## Homo sapiens Protein arginine N-methyltransferase 5 (PRMT5) (entries 1 to 264 of 1057)

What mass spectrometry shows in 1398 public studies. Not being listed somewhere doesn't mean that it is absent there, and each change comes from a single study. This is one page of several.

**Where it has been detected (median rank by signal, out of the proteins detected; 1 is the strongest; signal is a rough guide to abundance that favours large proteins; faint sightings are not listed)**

GSC456 glioblastoma stem cells [rank 220 of 7000 (1 study)]
DAOY cells [rank 210 of 5900 (2 studies, 190 to 230)]
SW1463 cells [rank 370 of 8600 (1 study)]
lymphoma cell lines [rank 440 of 9100 (1 study)]
blood [rank 270 of 3400 (1 study)]
SaOS-2 cells [rank 390 of 7000 (1 study)]
SNU-C5 cells (Homo sapiens with Escherichia coli) [rank 460 of 9100 (1 study)]
A1847 cells [rank 320 of 4400 (1 study)]
differentiated neural progenitor cells [rank 380 of 5900 (1 study)]
SNU-C5 cells [rank 460 of 8000 (1 study)]
A673 cells [rank 390 of 5900 (2 studies, 330 to 450)]
low-grade serous ovarian cancer cells [rank 300 of 3400 (1 study)]
HepAD38 cells [rank 350 of 4400 (1 study)]
HEK293A cells [rank 360 of 4400 (1 study)]
SCC13 cells [rank 390 of 4400 (1 study)]
HEK293 Flp-In cells [rank 540 of 8400 (1 study)]
cervical squamous cell carcinoma cells [rank 480 of 6300 (1 study)]
colon cancer cells [rank 480 of 6100 (1 study)]
osteosarcoma cells [rank 510 of 7100 (1 study)]
JeKo-1 cells [rank 450 of 5500 (1 study)]
T-REx-293 cells [rank 510 of 7100 (2 studies, 370 to 660)]
COR-L24 cells [rank 570 of 8500 (1 study)]
1321N1 cells [rank 640 of 11000 (1 study)]
choroid plexus organoids [rank 490 of 6300 (1 study)]
293T cells (Homo sapiens with Severe acute respiratory syndrome coronavirus 2) [rank 540 of 7600 (1 study)]
neuroblastoma cells [rank 330 of 2700 (2 studies, 320 to 330)]
imBMEP-A cells [rank 380 of 3500 (1 study)]
BT12 cells [rank 310 of 2400 (1 study)]
medulloblastoma tumor [rank 590 of 8300 (1 study)]
K562 cells [rank 500 of 5900 (24 studies, middle half 400 to 670)]
JHOC-5 cells [rank 550 of 6900 (2 studies, 420 to 680)]
glioma stem cells [rank 560 of 7000 (3 studies, 240 to 1700)]
LUHMES cells [rank 460 of 4700 (2 studies, 310 to 610)]
LS180 cells [rank 700 of 11000 (1 study)]
cultured cancer cells [rank 620 of 8300 (1 study)]
A549 cells (Homo sapiens with Simian adenovirus Y25 with Severe acute respiratory syndrome coronavirus 2) [rank 540 of 6400 (1 study)]
OECM-1 cells [rank 560 of 6700 (1 study)]
A2780 cells [rank 590 of 7300 (3 studies, 450 to 870)]
thyroid [rank 310 of 1900 (1 study)]
giant cell tumor of bone cells [rank 590 of 7000 (1 study)]
iPSC-derived cardiomyocyte differentiation culture [rank 460 of 4400 (1 study)]
GAMG cells [rank 590 of 7000 (2 studies, 200 to 980)]
UM-UC-3 cells [rank 460 of 4100 (2 studies, 400 to 520)]
293T cells [rank 540 of 5400 (2 studies, 530 to 560)]
Jurkat cells [rank 570 of 5600 (19 studies, middle half 490 to 780)]
embryoid bodies [rank 650 of 7200 (1 study)]
Flp-In 293 cells [rank 670 of 7700 (1 study)]
LNCaP AI cells [rank 640 of 6700 (1 study)]
pancreatic stellate cells [rank 510 of 4200 (1 study)]
HAP1 cells [rank 660 of 7000 (12 studies, middle half 530 to 790)]
WM239A cells [rank 660 of 7200 (1 study)]
SNU-423 cells [rank 640 of 6600 (1 study)]
PSN1 cells [rank 750 of 8900 (1 study)]
HEK293T cells [rank 570 of 5100 (48 studies, middle half 410 to 730)]
NALM-6 cells [rank 720 of 8100 (1 study)]
HEK293T cells (Homo sapiens with Severe acute respiratory syndrome coronavirus 2) [rank 590 of 5200 (1 study)]
Ewing sarcoma cells [rank 690 of 7300 (1 study)]
OVCAR-8 cells [rank 640 of 6000 (3 studies, 320 to 940)]
H1299 cells [rank 700 of 7300 (3 studies, 660 to 740)]
NCI-H660 cells [rank 800 of 9500 (1 study)]
red blood cells [rank 230 of 800 (4 studies, 220 to 280)]
HEK293 cells [rank 620 of 5500 (52 studies, middle half 490 to 820)]
OCI-Ly1 cells [rank 750 of 7900 (1 study)]
QBI-293 cells [rank 700 of 7000 (1 study)]
Ramos cells [rank 570 of 4500 (5 studies, 450 to 810)]
iPSC-derived neuronal cells [rank 740 of 7600 (1 study)]
Huh1 cells [rank 650 of 5900 (2 studies, 530 to 770)]
neural stem cells [rank 790 of 8400 (2 studies, 710 to 870)]
HCT116 cells [rank 630 of 5300 (33 studies, middle half 530 to 760)]
cultured breast cell line [rank 730 of 6900 (1 study)]
enteroids [rank 690 of 6300 (1 study)]
Hep3B2.1-7 cells [rank 710 of 6600 (1 study)]
glioblastoma stem cells [rank 510 of 3400 (1 study)]
PC-3 and PC-3M cells [rank 450 of 2600 (1 study)]
cancer cell lines [rank 730 of 6900 (2 studies, 520 to 940)]
organotypic epidermis [rank 720 of 6700 (1 study)]
HepG2 cells [rank 670 of 5800 (21 studies, middle half 540 to 830)]
MDA-MB-231-LM2 cells [rank 660 of 5600 (1 study)]
medulloblastoma [rank 780 of 7700 (2 studies, 570 to 990)]
KM12L4a cells [rank 670 of 5600 (1 study)]
MFM223 and MDA-MB-231 cells [rank 750 of 6900 (1 study)]
intestinal epithelial cell monolayers [rank 670 of 5500 (1 study)]
skin tumor [rank 730 of 6500 (1 study)]
SK-MEL-2 cells [rank 730 of 6600 (1 study)]
HFFF2 cells (Homo sapiens with Human betaherpesvirus 5) [rank 750 of 6800 (1 study)]
LP-1 cells [rank 820 of 8100 (1 study)]
Ewing sarcoma xenograft tumors (Homo sapiens with Mus musculus) [rank 680 of 5600 (1 study)]
KM12SM cells [rank 750 of 6700 (1 study)]
SW620 cells [rank 650 of 5000 (6 studies, 540 to 880)]
NB1 cells [rank 840 of 8300 (2 studies, 490 to 1200)]
SUM159PT cells [rank 690 of 5600 (5 studies, 580 to 2000)]
U2OS cells [rank 650 of 5000 (19 studies, middle half 550 to 890)]
neural progenitor cells [rank 800 of 7300 (3 studies, 340 to 1200)]
osteoblasts [rank 790 of 7100 (1 study)]
NLF cells [rank 560 of 3600 (1 study)]
intervertebral disc [rank 350 of 1400 (1 study)]
MRC-5 cells (Homo sapiens with Simian adenovirus Y25 with Severe acute respiratory syndrome coronavirus 2) [rank 720 of 5900 (1 study)]
iPSC-derived neural cells [rank 860 of 8300 (1 study)]
SKOV3-IP1 cells [rank 750 of 6300 (1 study)]
Expi293F cells [rank 550 of 3400 (1 study)]
iPSC-derived astrocytes (Homo sapiens with JC polyomavirus) [rank 830 of 7600 (1 study)]
SIG-M5 cells [rank 730 of 5800 (1 study)]
A549 cells (Homo sapiens with Influenza B virus) [rank 700 of 5300 (1 study)]
N/TERT keratinocytes [rank 660 of 4700 (1 study)]
HPDE cells [rank 480 of 2500 (1 study)]
T2 cells [rank 660 of 4700 (1 study)]
U1 cells (Homo sapiens with Human immunodeficiency virus 1) [rank 770 of 6400 (1 study)]
glioblastoma cells [rank 770 of 6400 (5 studies, 570 to 1200)]
Huh7 cells (Homo sapiens with SARS coronavirus) [rank 780 of 6500 (1 study)]
LPS141 cells [rank 790 of 6600 (1 study)]
kidney tubular epithelial cells [rank 930 of 9200 (1 study)]
testis [rank 600 of 3900 (2 studies, 540 to 670)]
HaCaT cells (Homo sapiens with Human alphaherpesvirus 1) [rank 740 of 5800 (1 study)]
bladder cancer cell lines [rank 690 of 4900 (1 study)]
DU145 cells [rank 780 of 6200 (2 studies, 750 to 820)]
induced pluripotent stem cells [rank 830 of 7000 (20 studies, middle half 640 to 1000)]
NCI-H23 cells [rank 730 of 5400 (2 studies, 470 to 1000)]
OV81.2 cells [rank 840 of 7200 (1 study)]
H441 cells [rank 880 of 7700 (2 studies, 720 to 1000)]
RD cells [rank 880 of 7700 (2 studies, 530 to 1200)]
hTERT RPE-1 cells [rank 850 of 7100 (3 studies, 800 to 1000)]
trophectoderm-like cells [rank 940 of 8600 (1 study)]
SH-SY5Y cells [rank 860 of 7300 (14 studies, middle half 800 to 1000)]
BT-474 cells [rank 770 of 5800 (4 studies, 510 to 1400)]
RC-K8 cells [rank 900 of 7800 (1 study)]
Panc-1 cells [rank 760 of 5600 (8 studies, middle half 720 to 790)]
MCF10A cells [rank 760 of 5600 (9 studies, middle half 740 to 1100)]
urothelial tumor cells [rank 620 of 3700 (1 study)]
LNCaP cells [rank 720 of 5000 (8 studies, middle half 560 to 770)]
ovarian tumor [rank 880 of 7300 (3 studies, 860 to 1300)]
SK-N-BE(2) cells (Homo sapiens with Human alphaherpesvirus 3) [rank 770 of 5600 (1 study)]
HUVEC-CS cells [rank 800 of 5900 (1 study)]
patient-derived tumoroids [rank 840 of 6600 (1 study)]
iPS cells [rank 600 of 3400 (5 studies, 470 to 770)]
RS4;11 cells [rank 790 of 5800 (1 study)]
HD-MB03 cells [rank 680 of 4300 (2 studies, 290 to 1100)]
OKF6/TERT1 cells [rank 680 of 4100 (1 study)]
ovarian clear cell carcinoma cells [rank 830 of 6100 (1 study)]
A549-hACE2 cells (Homo sapiens with Severe acute respiratory syndrome coronavirus 2) [rank 870 of 6700 (1 study)]
A549 cells [rank 840 of 6200 (31 studies, middle half 660 to 1100)]
KYSE-270 cells [rank 970 of 8300 (1 study)]
LNCaP-abl cells [rank 460 of 1900 (1 study)]
A549-hACE2 cells [rank 880 of 6700 (1 study)]
hematopoietic stem cells [rank 630 of 3500 (1 study)]
TEX cells [rank 880 of 6800 (1 study)]
A375R cells [rank 810 of 5600 (1 study)]
MNT-1 cells [rank 820 of 5800 (2 studies, 730 to 910)]
A549-ACE2 cells (Homo sapiens with Severe acute respiratory syndrome coronavirus 2) [rank 820 of 5700 (3 studies, 540 to 1300)]
A549 cells (Homo sapiens with Influenza A virus) [rank 910 of 7100 (4 studies, 690 to 1500)]
HT-29 cells [rank 940 of 7500 (5 studies, 840 to 2200)]
CCRF-CEM cells [rank 660 of 3600 (1 study)]
SK-N-BE(2) cells [rank 880 of 6600 (2 studies, 830 to 940)]
H4 neuroglioma cells [rank 640 of 3500 (1 study)]
DLD-1 cells [rank 710 of 4200 (8 studies, middle half 660 to 820)]
HFFF2 cells [rank 900 of 6700 (1 study)]
MEG-01 cells [rank 950 of 7300 (2 studies, 880 to 1000)]
urothelial cells (Homo sapiens with BK polyomavirus) [rank 960 of 7500 (1 study)]
EGI-1 cells [rank 840 of 5800 (1 study)]
A549-ACE2 cells [rank 840 of 5700 (3 studies, 520 to 1200)]
brain endothelial cells [rank 1000 of 8500 (1 study)]
cortical organoids [rank 780 of 4900 (4 studies, 390 to 980)]
urothelial cells [rank 970 of 7500 (1 study)]
SEM cells [rank 1000 of 8100 (1 study)]
SW480 cells [rank 900 of 6500 (9 studies, middle half 640 to 950)]
PC-3 cells [rank 860 of 5800 (10 studies, middle half 580 to 1000)]
SiHa cells (Homo sapiens with Human papillomavirus type 16) [rank 710 of 3900 (1 study)]
liver sinusoidal endothelial cells [rank 940 of 6800 (1 study)]
UT-7 cells [rank 870 of 5900 (1 study)]
HT-1080 cells [rank 810 of 5000 (5 studies, 630 to 1100)]
HEK293T cells (Homo sapiens with Human immunodeficiency virus 1) [rank 320 of 800 (1 study)]
D283 Med cells [rank 1100 of 9600 (1 study)]
PLB-985 cells [rank 880 of 5900 (1 study)]
Merkel cell carcinoma xenograft tumor (Homo sapiens with Mus musculus) [rank 1200 of 11000 (1 study)]
CHP-212 cells [rank 500 of 1900 (1 study)]
BT-549 cells [rank 880 of 5900 (4 studies, 440 to 1200)]
cerebral organoids [rank 900 of 6100 (7 studies, 250 to 1400)]
MOLT-4 cells [rank 860 of 5600 (2 studies, 750 to 980)]
HL-60 cells [rank 720 of 3800 (5 studies, 410 to 1500)]
trophoblast stem cells [rank 840 of 5200 (2 studies, 790 to 890)]
cholangiocytes [rank 1000 of 7500 (1 study)]
A375 cells [rank 880 of 5600 (14 studies, middle half 830 to 980)]
THP-1 cells (Homo sapiens with Semliki Forest virus) [rank 820 of 4900 (1 study)]
limbal epithelial stem cells [rank 750 of 4100 (1 study)]
NCI-H2030 cells [rank 880 of 5600 (2 studies, 740 to 1000)]
IGROV1 cells [rank 850 of 5200 (1 study)]
LM3 cells [rank 860 of 5300 (1 study)]
Huh7 cells [rank 980 of 6900 (13 studies, middle half 830 to 1300)]
143B cells [rank 800 of 4500 (1 study)]
RKO cells [rank 860 of 5200 (9 studies, middle half 730 to 890)]
HPNE cells [rank 840 of 4900 (1 study)]
A549 cells (Homo sapiens with Human adenovirus C serotype 5) [rank 900 of 5600 (1 study)]
HPB-ALL cells [rank 680 of 3200 (1 study)]
UPMD2 cells [rank 670 of 3200 (1 study)]
ES-2 cells [rank 830 of 4800 (1 study)]
JJN-3 cells [rank 1100 of 8400 (1 study)]
MOLM-13 cells [rank 840 of 4800 (4 studies, 520 to 1200)]
T24 cells [rank 800 of 4400 (4 studies, 450 to 1000)]
kidney endothelial cells [rank 1100 of 8500 (1 study)]
2102Ep cells [rank 680 of 3200 (1 study)]
KM12C cells [rank 1000 of 6800 (1 study)]
H1792 cells [rank 650 of 2900 (1 study)]
NBL-S cells [rank 760 of 3900 (1 study)]
lymphoblastoid cells [rank 740 of 3600 (2 studies, 440 to 1000)]
tumor pericytes [rank 920 of 5600 (1 study)]
SK-BR-3 cells [rank 920 of 5600 (3 studies, 560 to 2400)]
HFFF-TERT fibroblasts (Homo sapiens with human cytomegalovirus) [rank 940 of 5800 (1 study)]
NCI-H1975 cells [rank 920 of 5500 (2 studies, 810 to 1000)]
SU-DIPGXIII cells [rank 630 of 2600 (1 study)]
UPMM2 cells [rank 680 of 3000 (1 study)]
lung endothelial cells [rank 1100 of 8500 (1 study)]
PEER cells [rank 720 of 3400 (1 study)]
MDA-MB-231 cells [rank 820 of 4300 (38 studies, middle half 660 to 1000)]
ReN-derived astrocytes [rank 600 of 2300 (1 study)]
ERα-CALUX cells [rank 850 of 4700 (1 study)]
sperm [rank 630 of 2600 (9 studies, middle half 540 to 840)]
MIA PaCa-2 cells [rank 880 of 5000 (12 studies, middle half 780 to 980)]
Burkitt lymphoma tumor [rank 870 of 4900 (1 study)]
telencephalic organoids [rank 960 of 5900 (1 study)]
colon organoids [rank 720 of 3300 (3 studies, 540 to 1300)]
epithelial cells [rank 670 of 2900 (1 study)]
KG-1 cells [rank 980 of 6000 (1 study)]
92-1 cells [rank 680 of 2900 (1 study)]
UPMM3 cells [rank 710 of 3200 (1 study)]
urothelial tumoroids [rank 780 of 3800 (1 study)]
iPSC-derived endothelial cells [rank 1000 of 6700 (1 study)]
Calu-3 cells (Homo sapiens with Severe acute respiratory syndrome coronavirus 2) [rank 1100 of 7400 (4 studies, 900 to 1200)]
small airway [rank 650 of 2600 (1 study)]
SUP-T1 cells [rank 660 of 2700 (2 studies, 600 to 720)]
MKL-1 cells (Homo sapiens with Merkel cell polyomavirus) [rank 800 of 3900 (1 study)]
GP2d cells [rank 1000 of 6200 (1 study)]
OE33 cells [rank 860 of 4600 (2 studies, 510 to 1200)]
LM2 cells [rank 1100 of 7400 (1 study)]
reticulocytes [rank 440 of 1200 (1 study)]
NCH82 cells [rank 650 of 2600 (1 study)]
midbrain organoids [rank 850 of 4400 (2 studies, 670 to 1000)]
HBEC3-KT cells [rank 880 of 4600 (1 study)]
MM6 cells [rank 990 of 5900 (1 study)]
THP-1 macrophages [rank 900 of 4800 (8 studies, middle half 770 to 1000)]
SW1990 cells [rank 1100 of 7000 (1 study)]
SK-MEL-28 cells [rank 1100 of 7000 (2 studies, 950 to 1200)]
pancreatic ductal adenocarcinoma cells [rank 490 of 1400 (1 study)]
articular chondrocytes [rank 1100 of 7200 (1 study)]
MelJuSo cells [rank 920 of 5000 (2 studies, 860 to 980)]
liver endothelial cells [rank 1200 of 8400 (1 study)]
renal proximal tubular epithelial cells [rank 1100 of 7500 (1 study)]
HaCaT cells [rank 820 of 3900 (7 studies, 600 to 1500)]
endometrial organoids [rank 420 of 1100 (1 study)]
LN-229 cells [rank 700 of 2900 (1 study)]
NT2 cells [rank 1000 of 6100 (2 studies, 920 to 1100)]
placenta barrier model [rank 1100 of 7000 (1 study)]
blood outgrowth endothelial cells [rank 1200 of 8300 (1 study)]
HEL92.1.7 cells [rank 1000 of 5800 (1 study)]
prostate cancer cells [rank 1100 of 7100 (3 studies, 930 to 1900)]
KG-1a cells [rank 1000 of 6000 (1 study)]
stem cell-derived cerebral organoids [rank 980 of 5600 (1 study)]
ALL-SIL cells [rank 760 of 3300 (1 study)]
AML cells [rank 1000 of 5800 (4 studies, 640 to 2400)]
HPAF-II cells [rank 810 of 3800 (2 studies, 700 to 930)]
SET-2 cells [rank 1000 of 5900 (1 study)]
HCCLM3 cells [rank 1000 of 5800 (1 study)]
BE(2)-C cells [rank 980 of 5400 (2 studies, 790 to 1200)]
U937 cells [rank 970 of 5400 (6 studies, 710 to 2300)]
MCF7 cells [rank 860 of 4200 (37 studies, middle half 660 to 960)]
AGS cells [rank 960 of 5300 (3 studies, 800 to 980)]